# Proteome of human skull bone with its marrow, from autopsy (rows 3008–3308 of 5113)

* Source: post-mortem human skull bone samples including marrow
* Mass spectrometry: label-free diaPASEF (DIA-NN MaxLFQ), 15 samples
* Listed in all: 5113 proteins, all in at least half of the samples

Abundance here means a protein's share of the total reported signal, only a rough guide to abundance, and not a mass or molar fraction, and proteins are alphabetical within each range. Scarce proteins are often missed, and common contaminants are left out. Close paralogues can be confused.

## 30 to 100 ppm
* Arf-GAP with coiled-coil, ANK repeat and PH domain-containing protein 1 (ACAP1)
* Golgi resident protein GCP60 (ACBD3)
* Alpha-centractin (ACTR1A)
* Actin-related protein 8 (ACTR8)
* 1,5-anhydro-D-fructose reductase (AKR1E2)
* Chitobiosyldiphosphodolichol beta-mannosyltransferase (ALG1)
* Anoctamin-6 (ANO6)
* Apolipoprotein C-II (APOC2)
* RNA helicase aquarius (AQR)
* Serine/threonine-protein kinase A-Raf (ARAF)
* Rho GTPase-activating protein 18 (ARHGAP18)
* Renin receptor (ATP6AP2)
* BAI1-associated protein 3 (BAIAP3)
* Myc box-dependent-interacting protein 1 (BIN1)
* Golgi-resident adenosine 3',5'-bisphosphate 3'-phosphatase (BPNT2)
* F-actin-uncapping protein LRRC16A (CARMIL1)
* Calsequestrin-1 (CASQ1)
* Caveolae-associated protein 3 (CAVIN3)
* Coiled-coil domain-containing protein 15 (CCDC15)
* Cyclin-D1-binding protein 1 (CCNDBP1)
* Cyclin-K (CCNK)
* Vacuolar fusion protein CCZ1 homolog B (CCZ1B/CCZ1)
* CD109 antigen (CD109)
* Complement component C1q receptor (CD93)
* Cytidine deaminase (CDA)
* Ubiquitin-conjugating enzyme E2 R1 (CDC34)
* Parafibromin (CDC73)
* Choline/ethanolaminephosphotransferase 1 (CEPT1)
* Cofilin-2 (CFL2)
* Properdin (CFP)
* Choline/ethanolamine kinase (CHKB)
* Calcium and integrin-binding protein 1 (CIB1)
* UMP-CMP kinase 2, mitochondrial (CMPK2)
* COP9 signalosome complex subunit 8 (COPS8)
* Cytochrome c oxidase subunit 7A2-like, mitochondrial (COX7A2L)
* Cysteine-rich secretory protein 3 (CRISP3)
* Catenin beta-1 (CTNNB1)
* RNA polymerase-associated protein CTR9 homolog (CTR9)
* Cathepsin E (CTSE)
* Pro-cathepsin H (CTSH)
* Small ribosomal subunit protein mS29 (DAP3)
* Lipoamide acyltransferase component of branched-chain alpha-keto acid dehydrogenase complex, mitochondrial (DBT)
* DDB1- and CUL4-associated factor 7 (DCAF7)
* Probable ATP-dependent RNA helicase DDX43 (DDX43)
* Dehydrogenase/reductase SDR family member 11 (DHRS11)
* Exosome complex exonuclease RRP44 (DIS3)
* Mitochondrial import inner membrane translocase subunit TIM14 (DNAJC19)
* Protein DOP1B (DOP1B)
* Dipeptidyl peptidase 4 (DPP4)
* Dual specificity protein phosphatase 23 (DUSP23)
* Dual specificity protein phosphatase 3 (DUSP3)
* Nondiscriminating glutamyl-tRNA synthetase EARS2, mitochondrial (EARS2)
* Endothelin-converting enzyme 1 (ECE1)
* Enoyl-CoA delta isomerase 2 (ECI2)
* Eukaryotic translation initiation factor 1A, Y-chromosomal (EIF1AY/EIF1AX)
* Eukaryotic translation initiation factor 2A (EIF2A)
* EARP and GARP complex-interacting protein 1 (EIPR1)
* Protein FAM114A2 (FAM114A2)
* Protein FAM162A (FAM162A)
* Low affinity immunoglobulin gamma Fc region receptor III-A (FCGR3A)
* FYVE, RhoGEF and PH domain-containing protein 3 (FGD3)
* FHF complex subunit HOOK interacting protein 2A (FHIP2A)
* Protein furry homolog-like (FRYL)
* Alpha-ketoglutarate-dependent dioxygenase FTO (FTO)
* Alpha-(1,6)-fucosyltransferase (FUT8)
* RNA-binding protein FXR1 (FXR1)
* Lysosomal alpha-glucosidase (GAA)
* GA-binding protein alpha chain (GABPA)
* Cyclin-G-associated kinase (GAK)
* Galactose-1-phosphate uridylyltransferase (GALT)
* Growth arrest-specific protein 6 (GAS6)
* Cytokine-like nuclear factor N-PAC (GLYR1)
* GEM-interacting protein (GMIP)
* Guanine nucleotide-binding protein-like 1 (GNL1)
* Golgin subfamily A member 4 (GOLGA4)
* Golgin subfamily A member 7 (GOLGA7)
* Platelet glycoprotein V (GP5)
* GTP-binding protein 4 (GTPBP4)
* Glycogen [starch] synthase, liver (GYS2)
* Granzyme K (GZMK)
* Tyrosine-protein kinase HCK (HCK)
* Histone deacetylase 1 (HDAC1)
* Hepatoma-derived growth factor-related protein 2 (HDGFL2)
* Inositol monophosphatase 2 (IMPA2)
* Integrin alpha-5 (ITGA5)
* Integrin alpha-L (ITGAL)
* Protein IWS1 homolog (IWS1)
* Jupiter microtubule associated homolog 1 (JPT1)
* Lysine-specific histone demethylase 1A (KDM1A)
* Kinesin-like protein KIF22 (KIF22)
* Chromosome-associated kinesin KIF4A (KIF4A)
* Importin subunit alpha-5 (KPNA1)
* Importin subunit alpha-4 (KPNA3)
* Ragulator complex protein LAMTOR2 (LAMTOR2)
* VIP36-like protein (LMAN2L)
* Latent-transforming growth factor beta-binding protein 1 (LTBP1)
* Latent-transforming growth factor beta-binding protein 3 (LTBP3)
* E3 ubiquitin-protein ligase listerin (LTN1)
* Acyl-protein thioesterase 2 (LYPLA2)
* Mitotic spindle assembly checkpoint protein MAD1 (MAD1L1)
* Alpha-mannosidase 2C1 (MAN2C1)
* Microtubule-associated protein 4 (MAP4)
* Methyl-CpG-binding protein 2 (MECP2)
* Methionine aminopeptidase 1 (METAP1)
* eEF1A lysine and N-terminal methyltransferase (METTL13)
* MMS19 nucleotide excision repair protein homolog (MMS19)
* MOB kinase activator 2 (MOB2)
* Mitochondrial pyruvate carrier 2 (MPC2)
* Large ribosomal subunit protein uL11m (MRPL11)
* Large ribosomal subunit protein uL15m (MRPL15)
* Large ribosomal subunit protein mL44 (MRPL44)
* Large ribosomal subunit protein mL53 (MRPL53)
* Small ribosomal subunit protein uS2m (MRPS2)
* Small ribosomal subunit protein bS1m (MRPS28)
* Metaxin-2 (MTX2)
* E3 ubiquitin-protein ligase MYCBP2 (MYCBP2)
* Myosin-8 (MYH8)
* Unconventional myosin-Ib (MYO1B)
* N-alpha-acetyltransferase 50 (NAA50)
* Alpha-N-acetylgalactosaminidase (NAGA)
* ATP-dependent (S)-NAD(P)H-hydrate dehydratase (NAXD)
* Condensin complex subunit 3 (NCAPG)
* NADH dehydrogenase [ubiquinone] 1 alpha subcomplex subunit 3 (NDUFA3)
* NADH dehydrogenase [ubiquinone] 1 alpha subcomplex assembly factor 3 (NDUFAF3)
* Nucleoside diphosphate kinase, mitochondrial (NME4)
* Nicotinamide/nicotinic acid mononucleotide adenylyltransferase 3 (NMNAT3)
* Cancer-related nucleoside-triphosphatase (NTPCR)
* Nucleoporin p54 (NUP54)
* Nuclear pore complex protein Nup85 (NUP85)
* Nuclear pore complex protein Nup88 (NUP88)
* 2'-5'-oligoadenylate synthase 2 (OAS2)
* Optineurin (OPTN)
* Paralemmin-1 (PALM)
* Mitochondrial import inner membrane translocase subunit TIM16 (PAM16)
* Gamma-parvin (PARVG)
* Programmed cell death protein 5 (PDCD5)
* Sister chromatid cohesion protein PDS5 homolog B (PDS5B)
* Pescadillo homolog (PES1)
* Phospholipase D1 (PLD1)
* Pleckstrin homology domain-containing family F member 2 (PLEKHF2)
* Plasminogen receptor (KT) (PLGRKT)
* Plexin domain-containing protein 2 (PLXDC2)
* Phosphomannomutase 2 (PMM2)
* DNA polymerase epsilon subunit 3 (POLE3)
* Peptidyl-prolyl cis-trans isomerase D (PPID)
* Protein phosphatase 1B (PPM1B)
* Protein phosphatase 1F (PPM1F)
* Protein phosphatase 1G (PPM1G)
* Neurabin-2 (PPP1R9B)
* Serine/threonine-protein phosphatase 2A 56 kDa regulatory subunit delta isoform (PPP2R5D)
* Serine/threonine-protein phosphatase 6 catalytic subunit (PPP6C)
* Palmitoyl-protein thioesterase 1 (PPT1)
* 5'-AMP-activated protein kinase subunit gamma-1 (PRKAG1)
* Serine protease 57 (PRSS57)
* Phosphoserine aminotransferase (PSAT1)
* Proline-serine-threonine phosphatase-interacting protein 1 (PSTPIP1)
* Polypyrimidine tract-binding protein 3 (PTBP3)
* Prostaglandin E synthase 2 (PTGES2)
* Prostaglandin F2 receptor negative regulator (PTGFRN)
* Paxillin (PXN)
* Pregnancy zone protein (PZP)
* Ras-related protein Rab-37 (RAB37)
* Ras-related protein Rab-3A (RAB3A)
* Guanine nucleotide exchange factor for Rab-3A (RAB3IL1)
* Ras-related protein Rab-5A (RAB5A)
* Ras-related protein Rab-6B (RAB6B)
* Rab GTPase-binding effector protein 1 (RABEP1)
* Geranylgeranyl transferase type-2 subunit alpha (RABGGTA)
* Ras association domain-containing protein 2 (RASSF2)
* Reversion-inducing cysteine-rich protein with Kazal motifs (RECK)
* N-acylglucosamine 2-epimerase (RENBP)
* Ribosomal protein S6 kinase alpha-2 (RPS6KA2/RPS6KA1)
* Sec1 family domain-containing protein 2 (SCFD2)
* Protein transport protein Sec16A (SEC16A)
* Protein transport protein Sec61 subunit alpha isoform 1 (SEC61A1)
* Long-chain fatty acid transport protein 3 (SLC27A3)
* Equilibrative nucleoside transporter 1 (SLC29A1)
* Zinc transporter 7 (SLC30A7)
* Synaptosomal-associated protein 29 (SNAP29)
* Sorting nexin-15 (SNX15)
* Sorting nexin-18 (SNX18)
* Nuclear autoantigen Sp-100 (SP100)
* Maspardin (SPG21)
* Sepiapterin reductase (SPR)
* Sulfiredoxin-1 (SRXN1)
* Stabilin-1 (STAB1)
* Cohesin subunit SA-1 (STAG1)
* E3 ubiquitin-protein ligase CHIP (STUB1)
* Transcription elongation factor SPT5 (SUPT5H)
* Synaptojanin-2-binding protein (SYNJ2BP)
* Synaptotagmin-like protein 1 (SYTL1)
* TBC1 domain family member 13 (TBC1D13)
* TBC1 domain family member 24 (TBC1D24)
* TBC1 domain family member 5 (TBC1D5)
* Tubulin-specific chaperone D (TBCD)
* Telomere length regulation protein TEL2 homolog (TELO2)
* Calcineurin B homologous protein 3 (TESC)
* THO complex subunit 2 (THOC2)
* Tubulointerstitial nephritis antigen-like (TINAGL1)
* Transportin-3 (TNPO3)
* Mitochondrial import receptor subunit TOM70 (TOMM70)
* Torsin-1A (TOR1A)
* EKC/KEOPS complex subunit TP53RK (TP53RK)
* Thiopurine S-methyltransferase (TPMT)
* Transformer-2 protein homolog alpha (TRA2A)
* Pachytene checkpoint protein 2 homolog (TRIP13)
* Gamma-tubulin complex component 3 (TUBGCP3)
* Ubiquitin-conjugating enzyme E2 E1 (UBE2E1)
* Cytochrome b-c1 complex subunit 9 (UQCR10)
* Ubiquitin carboxyl-terminal hydrolase 4 (USP4)
* Vacuolar protein sorting-associated protein 26B (VPS26B)
* V-set and immunoglobulin domain-containing protein 4 (VSIG4)
* V-type immunoglobulin domain-containing suppressor of T-cell activation (VSIR)
* von Willebrand factor A domain-containing protein 5A (VWA5A)
* Putative WAS protein family homolog 3 (WASH3P/WASH2P)
* Ribosome biogenesis protein WDR12 (WDR12)
* ATPase WRNIP1 (WRNIP1)
* Pre-mRNA-splicing factor SYF1 (XAB2)
* 5'-3' exoribonuclease 2 (XRN2)
* Zinc finger protein ZPR1 (ZPR1)

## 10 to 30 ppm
* ATP-binding cassette sub-family F member 2 (ABCF2)
* Cytosolic acyl coenzyme A thioester hydrolase (ACOT7)
* Lysosomal acid phosphatase (ACP2)
* Apolipoprotein L3 (APOL3)
* Set1/Ash2 histone methyltransferase complex subunit ASH2 (ASH2L)
* BPTF-associated chromatin complex component 1 (BACC1)
* B-cell CLL/lymphoma 7 protein family member C (BCL7C)
* Biogenesis of lysosome-related organelles complex 1 subunit 4 (BLOC1S4)
* Calcium/calmodulin-dependent protein kinase type II subunit gamma (CAMK2G)
* CDK5 regulatory subunit-associated protein 3 (CDK5RAP3)
* Creatine kinase U-type, mitochondrial (CKMT1A)
* Contactin-1 (CNTN1)
* Atypical kinase COQ8A, mitochondrial (COQ8A)
* Carboxypeptidase B2 (CPB2)
* Probable ATP-dependent RNA helicase DDX27 (DDX27)
* Diacylglycerol kinase alpha (DGKA)
* 7-dehydrocholesterol reductase (DHCR7)
* Developmentally-regulated GTP-binding protein 2 (DRG2)
* Cytoplasmic dynein 1 light intermediate chain 1 (DYNC1LI1)
* Translation initiation factor eIF2B subunit delta (EIF2B4)
* Elongator complex protein 3 (ELP3)
* Coagulation factor V (F5)
* Oxaloacetate tautomerase FAHD1, mitochondrial (FAHD1)
* Bis(5'-adenosyl)-triphosphatase (FHIT)
* GH3 domain-containing protein (GHDC)
* Golgin subfamily A member 3 (GOLGA3)
* Neuronal membrane glycoprotein M6-a (GPM6A)
* Histone acetyltransferase type B catalytic subunit (HAT1)
* Huntingtin-interacting protein 1-related protein (HIP1R)
* Huntingtin (HTT)
* Immunity-related GTPase family Q protein (IRGQ)
* Importin subunit alpha-7 (KPNA6)
* La-related protein 4B (LARP4B)
* Lysocardiolipin acyltransferase 1 (LCLAT1)
* L-lactate dehydrogenase A-like 6B (LDHAL6B)
* Lanosterol synthase (LSS)
* Lysophospholipase-like protein 1 (LYPLAL1)
* Microtubule-associated protein 1B (MAP1B)
* Mitogen-activated protein kinase 9 (MAPK9)
* MAU2 chromatid cohesion factor homolog (MAU2)
* Acyl-coenzyme A thioesterase MBLAC2 (MBLAC2)
* Maltase-glucoamylase (MGAM)
* MORC family CW-type zinc finger protein 3 (MORC3)
* Large ribosomal subunit protein bL27m (MRPL27)
* Small ribosomal subunit protein uS5m (MRPS5)
* Macrophage scavenger receptor types I and II (MSR1)
* Adaptin ear-binding coat-associated protein 1 (NECAP1)
* Transcription factor NF-E2 45 kDa subunit (NFE2)
* Nipped-B-like protein (NIPBL)
* Nuclear pore complex protein Nup133 (NUP133)
* Deubiquitinase OTUD6B (OTUD6B)
* Protein PALS2 (PALS2)
* PHD finger protein 6 (PHF6)
* Phosphoethanolamine/phosphocholine phosphatase (PHOSPHO1)
* Protein PRR14L (PRR14L)
* Parathymosin (PTMS)
* Receptor-type tyrosine-protein phosphatase alpha (PTPRA)
* Rab GTPase-activating protein 1 (RABGAP1)
* Double-strand-break repair protein rad21 homolog (RAD21)
* SEC14-like protein 4 (SEC14L4)
* Sialate O-acetylesterase (SIAE)
* Sialic acid-binding Ig-like lectin 5 (SIGLEC5/SIGLEC14)
* Superkiller complex protein 2 (SKIC2)
* Stromal membrane-associated protein 1 (SMAP1)
* Sphingomyelin phosphodiesterase 4 (SMPD4)
* Sorting nexin-32 (SNX32)
* Serine/arginine repetitive matrix protein 1 (SRRM1)
* Double-stranded RNA-binding protein Staufen homolog 1 (STAU1)
* Syntaxin-binding protein 3 (STXBP3)
* Telomeric repeat-binding factor 2-interacting protein 1 (TERF2IP)
* Mitochondrial import inner membrane translocase subunit TIM50 (TIMM50)
* Tumor necrosis factor alpha-induced protein 2 (TNFAIP2)
* Trafficking protein particle complex subunit 6B (TRAPPC6B)
* Thioredoxin, mitochondrial (TXN2)
* Ubiquitin-conjugating enzyme E2 T (UBE2T)
* Ubiquilin-2 (UBQLN2)
* Vacuolar protein sorting-associated protein 28 homolog (VPS28)
* Vacuolar protein sorting-associated protein 51 homolog (VPS51)
* WD repeat domain phosphoinositide-interacting protein 2 (WIPI2)
* Tyrosine--tRNA ligase, mitochondrial (YARS2)
* Zinc finger ZZ-type and EF-hand domain-containing protein 1 (ZZEF1)